# Bacteroides thetaiotaomicron BT_1489 Vitamin B12 receptor, outer membrane [Q8A7N5]

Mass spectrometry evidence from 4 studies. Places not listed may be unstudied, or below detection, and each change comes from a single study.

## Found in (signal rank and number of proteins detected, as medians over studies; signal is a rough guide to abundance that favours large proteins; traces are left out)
- cultured cells: #1300 of 2200 (1 study)

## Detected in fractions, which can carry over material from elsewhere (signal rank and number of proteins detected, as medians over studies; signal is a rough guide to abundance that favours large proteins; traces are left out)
- cultured cells, membranes: #460 of 3200 (1 study)

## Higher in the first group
- outer membrane vesicles from cultures of Bacteroides thetaiotaomicron VPI-5482 | glucose-6-phosphate dehydrogenase (BT1221) deletion vs wild type | 3.6x (n=5)

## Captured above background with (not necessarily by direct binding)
- streptavidin enrichment from Bacteroides thetaiotaomicron cells grown in minimal medium | B12-ABP probe vs unlabeled vitamin B12, both clicked with biotin-azide | quantified only in B12-ABP with biotin (n=4)